BPNT1 (3(2), 5-bisphosphate nucleotidase 1) in Macaca fascicularis

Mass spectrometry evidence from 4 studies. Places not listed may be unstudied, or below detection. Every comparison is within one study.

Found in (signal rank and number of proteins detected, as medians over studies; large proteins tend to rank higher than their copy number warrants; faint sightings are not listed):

* spinal cord; #1100 of 5200 (1 study)
* cerebral cortex; #1200 of 5300 (1 study)
* sperm; #640 of 1500 (1 study)
* liver; #1100 of 4300 (1 study)

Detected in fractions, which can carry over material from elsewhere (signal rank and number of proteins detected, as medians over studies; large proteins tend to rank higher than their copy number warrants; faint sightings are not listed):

* cerebral cortex, synaptosomes; #1200 of 7900 (1 study)